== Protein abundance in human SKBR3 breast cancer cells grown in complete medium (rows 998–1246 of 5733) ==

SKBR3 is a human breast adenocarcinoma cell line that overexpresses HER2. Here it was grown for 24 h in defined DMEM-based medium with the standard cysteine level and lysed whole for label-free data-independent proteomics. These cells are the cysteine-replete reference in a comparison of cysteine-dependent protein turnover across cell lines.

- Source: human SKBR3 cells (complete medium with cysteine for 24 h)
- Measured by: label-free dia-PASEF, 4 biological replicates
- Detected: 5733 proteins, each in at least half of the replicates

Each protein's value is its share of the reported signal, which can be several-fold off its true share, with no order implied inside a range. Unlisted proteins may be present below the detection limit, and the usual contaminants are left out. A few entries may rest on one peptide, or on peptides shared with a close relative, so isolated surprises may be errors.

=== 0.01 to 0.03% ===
- ACBD3
- ACLY
- ACOT7
- ADRM1
- AFDN
- AKT1S1
- ALDH4A1
- AMPD2
- ANKHD1
- ANP32E
- AP2A1
- AP3S1
- ARFIP2
- ARPC5
- ATAD3A
- ATG3
- ATIC
- ATP1B3
- ATP5F1E/ATP5F1EP2
- B2M
- BAG3
- BAIAP2
- BCCIP
- C1orf122
- CAMK2G
- CAPG
- CAPZA1
- CARMIL1
- CBX1
- CCDC12
- CCT6B
- CD46
- CD9
- CDK12
- CHCHD1
- CHD4
- CLTC
- CNP
- COPB2
- CREB1
- CRELD2
- CRK
- CS
- DDI1
- DDX39B
- DDX42
- DLAT
- DLG5
- DSG2
- DYNC1H1
- DYNC1LI1
- DYNC1LI2
- EHD1
- EIF2B4
- EIF2S1
- EIF3D
- EIF3L
- EML4
- EPS15
- ERC1
- F11R
- FNBP1
- FNBP1L
- FXR1
- GANAB
- GATAD2B
- GCC1
- GIGYF2
- GIPC1
- GLOD4
- GLRX5
- GLUL
- GLYR1
- GMPS
- GNB1
- GNB2
- GNS
- GOLGA3
- GPA33
- GPATCH4
- GRIPAP1
- GSPT1
- HADHB
- HAGH
- HARS1
- HBS1L
- HEXIM1
- HNRNPUL1
- HNRNPUL2
- HOOK1
- HSF1
- IDH3A
- IMPDH1
- INIP
- KDM2A
- KDM5C
- KIF5B
- KPNA6
- KPNB1
- KRI1
- LARP4B
- LARS1
- LEMD2
- LRBA
- LRPPRC
- LSM12
- MACROD1
- MARCKSL1
- MARS1
- MCFD2
- MCM3
- METAP2
- MIA3
- MLPH
- MRPL40
- MRPL42
- MRPS28
- MYDGF
- MYL6B
- MZB1
- NACC1
- NAPRT
- NAT10
- NDUFB10
- NDUFS8
- NEBL
- NEMF
- NFKBIE
- NFYB
- NIFK
- NOP16
- NQO1
- NUDCD2
- NUDT9
- NUFIP2
- NUMB
- NUP107
- NUP62
- NUP93
- NUP98
- ORC2
- OSTF1
- P4HA1
- PACSIN2
- PAPOLA
- PAPSS1
- PCYT1A
- PEX19
- PHB1
- PLCB3
- PLCH1
- PLOD3
- PNKP
- POLR2I
- PPM1A
- PRPF3
- PRPF40A
- PRR15
- PRRC1
- PRRC2C
- PSMA1
- PSMB7
- PSMC2
- PSMD5
- PSME2
- PUF60
- PUS7
- RAB3GAP2
- RABEP2
- RAD51AP1
- RANBP2
- RANBP3
- RANGAP1
- RBCK1
- RBM17
- RBM25
- RBM41
- RBPMS
- REXO2
- RNASET2
- RNF126
- RNF213
- RPA3
- RPL14
- RPL36AL
- RPS23
- RPS24
- RWDD1
- SAFB2
- SAP18
- SAP30BP
- SARG
- SART1
- SCAMP3
- SCRIB
- SCYL1
- SDF2L1
- SDHB
- SEC13
- SF3A3
- SFXN1
- SH3GLB2
- SLC25A13
- SLTM
- SMNDC1
- SMS
- SNRPF
- SNX1
- SNX3
- SPAG9
- SRM
- SRP68
- SRPRB
- SSU72
- STARD10
- SUCLG1
- SURF6
- SWAP70
- SYNCRIP
- TACC1
- TBL1XR1
- TOMM34
- TRIM29
- TSC22D1
- TUBB2B
- UBAP2
- UBE2D3/UBE2D2
- UBE2I
- UBE2K
- UBE2M
- UBE2O
- UBFD1
- UFC1
- UNC13D
- UPF1
- URM1
- USP5
- VASP
- VTA1
- WBP11
- WDR55
- WNK1
- YLPM1
- YTHDF3
- ZC3H14
- ZFAND6
- ZNF326
- ZNF638
- ZRANB2